# Homo sapiens Mediator of RNA polymerase II transcription subunit 30 (MED30) [Q96HR3]

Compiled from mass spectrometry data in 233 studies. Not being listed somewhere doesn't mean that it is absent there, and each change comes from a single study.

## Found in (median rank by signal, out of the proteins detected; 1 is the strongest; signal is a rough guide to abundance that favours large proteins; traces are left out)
  colorectal cancer organoids; no. 1300 of 6400 (1 study)
  HCT-15 cells; no. 1600 of 5900 (2 studies, 1100 to 2000)
  NCI-H660 cells; no. 2000 of 9500 (1 study)
  Jurkat cells; no. 2400 of 7500 (9 studies, middle half 1700 to 3900)
  double-positive cells; no. 2200 of 5800 (1 study)
  HMC3 cells; no. 2800 of 8100 (2 studies, 1500 to 4100)
  hESC-derived organoids; no. 2700 of 7200 (1 study)
  neurons; no. 2500 of 5800 (1 study)
  HMy2.C1R cells; no. 2900 of 7700 (1 study)
  telencephalic organoids; no. 2600 of 5900 (1 study)
  iPSC-derived cardiomyocytes; no. 3600 of 11000 (1 study)
  stem cell-derived islets; no. 2400 of 4700 (1 study)
  iPSC-derived dopaminergic neurons; no. 3300 of 8800 (1 study)
  K562 cells; no. 3000 of 7100 (7 studies, 2000 to 4700)
  patient-derived tumoroids; no. 3000 of 6600 (1 study)
  EBC-1 cells; no. 2600 of 5000 (2 studies, 1900 to 3200)
  LNCaP cells; no. 3500 of 8800 (1 study)
  colon cancer cells; no. 2900 of 6100 (1 study)
  glioma stem cells; no. 2700 of 5300 (2 studies, 2100 to 3300)
  neural progenitor cells; no. 3300 of 7300 (3 studies, 2000 to 3800)
  AML cells; no. 3100 of 6600 (1 study)
  HEL cells; no. 2800 of 5500 (1 study)
  embryoid bodies; no. 3300 of 7200 (1 study)
  A2780 cells; no. 3400 of 7600 (2 studies, 2900 to 3900)
  BeWo b30 cells; no. 2500 of 4000 (1 study)
  KM12 cells; no. 3200 of 6700 (1 study)
  OVCAR-8 cells; no. 3100 of 6000 (1 study)
  HEK293 Flp-In cells; no. 3700 of 8400 (1 study)
  mobilized peripheral blood CD34+ cells; no. 3700 of 8300 (1 study)
  leukemic stem/progenitor cells; no. 3600 of 7800 (1 study)
  neural stem cells; no. 3700 of 8400 (2 studies, 3600 to 3900)
  Huh7 cells (Homo sapiens with Severe acute respiratory syndrome coronavirus 2); no. 2700 of 4200 (1 study)
  MV4-11 cells; no. 3500 of 7400 (3 studies, 2900 to 4300)
  Flp-In 293 cells; no. 3600 of 7700 (1 study)
  SW620 cells; no. 3700 of 7900 (1 study)
  trophectoderm-like cells; no. 3800 of 8600 (1 study)
  H460 cells; no. 3400 of 6500 (1 study)
  OE33 cells; no. 3100 of 5500 (1 study)
  HT-29 cells; no. 4000 of 9100 (3 studies, 3200 to 5300)
  lymphoma cell lines; no. 4000 of 9100 (1 study)
  N/TERT-1 keratinocytes; no. 3500 of 6900 (1 study)
  BT-474 cells; no. 3800 of 8000 (2 studies, 3000 to 4500)
  THP-1 cells; no. 3200 of 5700 (2 studies, 2500 to 4000)
  fibroblasts; no. 3700 of 7600 (1 study)
  Merkel cell carcinoma xenograft tumor (Homo sapiens with Mus musculus); no. 4400 of 11000 (1 study)
  OCI-AML3 cells; no. 2800 of 4300 (1 study)
  Caco-2 cells; no. 3200 of 5500 (2 studies, 2700 to 3700)
  T-ALL cells; no. 3700 of 7500 (1 study)
  MelJuSo cells; no. 3600 of 6700 (1 study)
  HK-2 cells (Homo sapiens with Severe acute respiratory syndrome coronavirus 2); no. 2900 of 4300 (1 study)
  iPSC-derived cardiomyocyte differentiation culture; no. 2900 of 4400 (1 study)
  AC16 cells; no. 3500 of 6500 (2 studies, 3000 to 4000)
  OCI-Ly1 cells; no. 3900 of 7900 (1 study)
  MCF-7 cells; no. 3900 of 7800 (5 studies, 2400 to 4900)
  induced neurons; no. 3800 of 7600 (1 study)
  A375R cells; no. 3300 of 5600 (1 study)
  gastric cancer cell lines; no. 3800 of 7500 (1 study)
  HAP1 cells; no. 3900 of 7600 (5 studies, 3100 to 5700)
  CD4+ T cells; no. 3900 of 7700 (2 studies, 3700 to 4200)
  RKO cells; no. 3800 of 7200 (2 studies, 3000 to 4600)
  dermal fibroblasts; no. 3400 of 5800 (2 studies, 3200 to 3700)
  SW480 cells; no. 4100 of 8200 (4 studies, 3600 to 5500)
  U2OS cells; no. 3900 of 7600 (5 studies, 3300 to 4500)
  A375 cells; no. 4000 of 8000 (5 studies, 2800 to 4800)
  LP-1 cells; no. 4100 of 8100 (1 study)
  Caco-2 cells (Homo sapiens with Severe acute respiratory syndrome coronavirus 2); no. 3200 of 4900 (1 study)
  HUVEC; no. 4200 of 8500 (3 studies, 3900 to 4600)
  MDA-MB-231 cells; no. 4000 of 7700 (7 studies, 3500 to 4700)
  brain; no. 3600 of 6300 (1 study)
  HCT116 cells; no. 4100 of 8100 (8 studies, middle half 3700 to 5200)
  aortic endothelial cells; no. 4300 of 8600 (1 study)
  SK-N-BE(2) cells; no. 4000 of 7600 (1 study)
  OVCAR-3 cells; no. 4300 of 8700 (2 studies, 3900 to 4700)
  HEK293T cells; no. 3900 of 7200 (16 studies, middle half 2900 to 4300)
  PC-3 cells; no. 4200 of 8300 (2 studies, 3600 to 4900)
  cultured cancer cells; no. 4300 of 8300 (1 study)
  U937 cells; no. 3900 of 6800 (2 studies, 3400 to 4400)
  DLD-1 cells; no. 4600 of 9300 (2 studies, 4400 to 4700)
  Huh7 cells; no. 4700 of 9800 (3 studies, 4700 to 5900)
  T-REx-293 cells; no. 4500 of 8900 (1 study)
  MEG-01 cells; no. 4100 of 7300 (2 studies, 3800 to 4400)
  brain endothelial cells; no. 4500 of 8500 (1 study)
  embryonic stem cells; no. 4600 of 9000 (3 studies, 3900 to 5900)
  induced pluripotent stem cells; no. 4300 of 7800 (7 studies, 3600 to 5700)
  peripheral blood mononuclear cells; no. 3700 of 5900 (2 studies, 2800 to 4600)
  MCF10A cells; no. 4200 of 7400 (3 studies, 4000 to 5100)
  D283 Med cells; no. 4800 of 9600 (1 study)
  breast; no. 4200 of 7300 (1 study)
  MIA PaCa-2 cells; no. 4200 of 7300 (2 studies, 3500 to 4900)
  lung endothelial cells; no. 4600 of 8500 (1 study)
  AMO-1 cells; no. 3600 of 5300 (1 study)
  iPSC-derived neural cells; no. 4600 of 8300 (1 study)
  DKFZ-BT66 cells; no. 3800 of 5700 (1 study)
  SUM159PT cells; no. 4200 of 6800 (2 studies, 3600 to 4700)
  prostate cancer cells; no. 5000 of 9600 (1 study)
  LM2 cells; no. 4300 of 7400 (1 study)
  lung adenocarcinoma cells; no. 4300 of 7100 (2 studies, 3400 to 5100)
  NALM-6 cells; no. 4600 of 8100 (1 study)
  HFFF-TERT fibroblasts (Homo sapiens with Human betaherpesvirus 5); no. 4500 of 7800 (1 study)
  A431 cells; no. 4600 of 8000 (2 studies, 4000 to 5100)
  HepG2 cells; no. 4600 of 8200 (5 studies, 3300 to 5000)
  cardiac endothelial cells; no. 4700 of 8400 (1 study)
  kidney endothelial cells; no. 4800 of 8500 (1 study)
  cervical squamous cell carcinoma cells; no. 4100 of 6300 (1 study)
  U1 cells (Homo sapiens with Human immunodeficiency virus 1); no. 4200 of 6400 (1 study)
  A549 cells; no. 4900 of 8700 (4 studies, 4400 to 5900)
  fibroblasts (Homo sapiens with Human betaherpesvirus 5); no. 4300 of 6900 (1 study)
  HEK293 cells; no. 4600 of 7700 (15 studies, middle half 4100 to 5000)
  liver endothelial cells; no. 4800 of 8400 (1 study)
  JJN-3 cells; no. 4900 of 8400 (1 study)
  medulloblastoma; no. 4800 of 8200 (1 study)
  MAST109 cells; no. 5000 of 8700 (1 study)
  medulloblastoma tumor; no. 4900 of 8300 (1 study)
  iPSC-derived neurons; no. 4400 of 6600 (1 study)
  iPSC-derived cardiac cells; no. 4500 of 6800 (1 study)
  blood outgrowth endothelial cells; no. 4900 of 8300 (1 study)
  OPM-2 cells; no. 4900 of 8100 (1 study)
  LS1034 cells; no. 4800 of 7900 (1 study)
  Mast97 cells; no. 5100 of 8700 (1 study)
  H441 cells; no. 4900 of 7700 (2 studies, 4700 to 5000)
  WM239A cells; no. 4700 of 7100 (1 study)
  1321N1 cells; no. 5800 of 11000 (1 study)
  HT-1080 cells; no. 5300 of 8900 (1 study)
  OECM-1 cells; no. 4600 of 6700 (1 study)
  Hep3B2.1-7 cells; no. 4600 of 6600 (1 study)
  MD55A3 cells; no. 4900 of 7700 (1 study)
  ovarian tumor; no. 5300 of 8900 (1 study)
  NCI-H929 cells; no. 5300 of 8500 (1 study)
  KCNR cells; no. 5300 of 8700 (1 study)
  NCI-H1568 cells; no. 4800 of 7200 (1 study)
  jejunal enteroids; no. 4700 of 6700 (1 study)
  SU.86.86 cells; no. 5100 of 7900 (1 study)
  SH-SY5Y cells; no. 5400 of 8700 (7 studies, 3100 to 6400)
  KYSE-270 cells; no. 5300 of 8300 (1 study)
  SK-MEL-147 cells; no. 5200 of 8000 (1 study)
  IMR-90 cells; no. 5000 of 7500 (1 study)
  OV81.2 cells; no. 5000 of 7200 (1 study)
  LS180 cells; no. 6100 of 11000 (1 study)
  foreskin fibroblasts; no. 5000 of 7200 (1 study)
  PANC-1 cells; no. 5400 of 8200 (2 studies)
  NCI-H2030 cells; no. 5400 of 7900 (1 study)
  LPS141 cells; no. 5500 of 8200 (1 study)
  SK-MEL-28 cells; no. 6300 of 11000 (1 study)
  BLM cells; no. 5300 of 7700 (1 study)
  SW1463 cells; no. 5700 of 8600 (1 study)
  BT-20 cells; no. 5500 of 8100 (1 study)
  MDA-MB-468 cells; no. 6400 of 11000 (1 study)
  endothelial colony forming cells; no. 5600 of 8300 (1 study)
  lung; no. 6100 of 9800 (2 studies, 5500 to 6700)
  SNU-C5 cells; no. 5500 of 8000 (1 study)
  iPSC-derived macrophages; no. 6000 of 9100 (1 study)
  Flp-In T-REx 293 cells; no. 5700 of 8300 (1 study)
  MM.1S cells; no. 5700 of 8300 (1 study)
  SNU-C5 cells (Homo sapiens with Escherichia coli); no. 6100 of 9100 (1 study)
  lentoid bodies; no. 5900 of 8700 (1 study)
  PSN1 cells; no. 6100 of 8900 (1 study)

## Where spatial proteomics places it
  nucleus; U2OS cells, NCI-H1975 cells, NCI-H2009 cells, NCI-H727 cells, Flp-In 293 cells, SGBS preadipocytes

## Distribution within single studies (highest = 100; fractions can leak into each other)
  embryoid bodies 100, induced pluripotent stem cells 71, foreskin fibroblasts 41
  Jurkat cells 100, MCF7 cells 67, A431 cells 59, SK-MEL-147 cells 52, down to SK-MEL-2 cells 37
  fractions of neural stem cells: cytosol 100, whole 79, nucleus 50

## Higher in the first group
  cortical organoids (IDMA medium) vs undifferentiated iPSCs, in 10-week cortical organoids differentiated from human induced pluripotent stem cells vs human induced pluripotent stem cells (UCLiOO017-A-1 line): quantified only in IDMA organoid (n=3)
  FBL knockdown vs scrambled control, 96 h, in cultured human cells: 1.5-fold (n=3)
  invasive carcinoma vs FOXJ1-negative epithelium, in laser-microdissected epithelial cells from human fallopian tube lesions and high-grade serous carcinoma: 1.5-fold (n=6)
  MLN4924 vs DMSO in cysteine-free medium, in human HEK293T cells: 2.7-fold (n=4)
  day 6 vs day 0 of neuronal differentiation, in H9 human embryonic stem cells differentiating into induced neurons by NGN2 induction: 1.4-fold (n=2)
  chronic BRAF-inhibitor resistant vs parental, both DMSO-treated, in human K029A melanoma cells: 1.8-fold (n=3)
  ONECUT2 induction with doxycycline vs uninduced, in human NCI-H510 small cell lung cancer cells with doxycycline-inducible ONECUT2: 1.9-fold (n=4)
  10 µM TBBPS vs DMSO (8 days), in in vitro differentiated human SGBS adipocytes: 1.8-fold (n=4)
  10 µM TCBPS vs DMSO (8 days), in in vitro differentiated human SGBS adipocytes: 1.7-fold (n=4)
  differentiated vs undifferentiated, wild type, in human SH-SY5Y neuroblastoma cells: 1.8-fold (n=3)
  synovial sarcoma vs undifferentiated pleomorphic sarcoma, in formalin-fixed paraffin-embedded soft tissue sarcoma tumours from patients: 1.7-fold (n=8)
  4 days vs 0 min of differentiation, in human pluripotent stem cells differentiating into cerebral organoids: 1.3-fold (n=4)

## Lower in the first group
  COVID-19 patients vs healthy controls, in high-abundance-protein-depleted serum from adult humans: 2.1-fold (n=7)
  5 µM FRB44 vs untreated, in patient-derived GNS166 glioma stem cells cultured as adherent neural stem cell cultures: 1.8-fold (n=4)
  5 µM FRB56 vs untreated, in patient-derived GNS166 glioma stem cells cultured as adherent neural stem cell cultures: 1.6-fold (n=4)
  gefitinib-resistant HCC827/GR vs parental HCC827, in human HCC827 lung adenocarcinoma cells: 2.3-fold (n=3)
  NDUFB10 knockout vs wild type, in human HEK293T cells: 1.8-fold (n=3)
  ATP5PD knockout vs wild type, in human HEK293T cells: 1.8-fold (n=3)
  replicative senescent vs proliferative, both ATP-supplemented, in NP-40-insoluble fraction of human IMR90 lung fibroblasts: 1.5-fold (n=4)
  serum starvation (0.01% FBS, 1 day) vs complete medium, in proliferative early-passage human IMR90 lung fibroblasts: 2.1-fold (n=3)
  lesional psoriasis skin vs healthy control skin, in laser-microdissected inner epidermis (excluding stratum corneum) of human skin biopsies: 2.9-fold (n=8)
  pro-fibrotic conditions (no bFGF, higher seeding density) vs control (bFGF), in decellularized extracellular matrix deposited by iPSC-derived cardiac fibroblasts: 2.3-fold (n=3)
  day 11 of differentiation vs day 0 iPSCs, in human Ff-I01 iPSCs differentiated into hepatocyte-like cells in 2D culture: 1.5-fold (n=3)
  day 13 of differentiation vs day 0 iPSCs, in human Ff-I01 iPSCs differentiated into hepatocyte-like cells in 2D culture: 2-fold (n=3)
  day 17 of differentiation vs day 0 iPSCs, in human Ff-I01 iPSCs differentiated into hepatocyte-like cells in 2D culture: 4-fold (n=2)
  day 21 of differentiation vs day 0 iPSCs, in human Ff-I01 iPSCs differentiated into hepatocyte-like cells in 2D culture: 3.9-fold (n=3)
  10 nM R1881 vs ethanol vehicle, in human LNCaP cells grown in charcoal-stripped serum medium: 1.6-fold (n=3)
  palbociclib (7 days) vs DMSO, in serum-containing medium, in human MDA-MB-231 breast cancer cells: 2.6-fold (n=2)
  palbociclib (7 days) vs DMSO, serum-free medium for the last 24 h, in human MDA-MB-231 breast cancer cells: 1.8-fold (n=3)
  PMA vs untreated, in human MO3.13 oligodendroglial cell line: 1.8-fold (n=3)
  DOT1L inhibitor plus EZH2 inhibitor vs DMSO, in human SU-DHL-6 diffuse large B cell lymphoma cells: 1.6-fold (n=4)
  temozolomide for 6 days vs untreated, in human U251 glioblastoma cells under continuous temozolomide treatment: 1.7-fold (n=5)
  1 mM glyoxal (48 h) vs untreated, in primary human umbilical vein endothelial cells (HUVEC): 3.1-fold (n=4)

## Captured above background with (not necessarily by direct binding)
  GFP-RPB1 pull-down vs blocked beads, UV-irradiated wild-type cells, in GFP-Trap pull-downs from human cells expressing GFP-RPB1: quantified only in WT UV (n=4)
  PLK1-3HA pull-down vs control pull-down, in anti-HA pull-downs from human cultured cells arrested in mitosis with nocodazole and treated with BI-2536: 5-fold (n=6)
  HA-RPB3 pull-down vs untagged control pull-down, in anti-HA pull-downs of the chromatin fraction from human U2OS SPT6-AID cells: quantified only in HA-RPB3 control (n=3)
  TurboID-TAp53β pull-down vs TurboID alone, in streptavidin pull-downs from human U2OS Flp-In T-REx cells expressing TurboID fusions, induced with tetracycline for 24 h: 3.1-fold (n=3)
  TurboID-Δ133p53β pull-down vs TurboID alone, in streptavidin pull-downs from human U2OS Flp-In T-REx cells expressing TurboID fusions, induced with tetracycline for 24 h: 2-fold (n=3)

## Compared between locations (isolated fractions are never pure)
  nucleus vs cytosol, resting cells, in Homo sapiens CD4+ T cells: 1.9-fold higher (n=3)
  nuclear fraction vs cytoplasmic fraction, in Homo sapiens HEK293F cells: quantified only in nucleus input (n=4)
  nucleus vs cytosol, in human neural stem cells: 1.9-fold lower (n=4)
  hSYN1::dTomato+ neurons vs SOX2::EGFP+ progenitors at day 40, in Homo sapiens: 1.3-fold lower (n=3)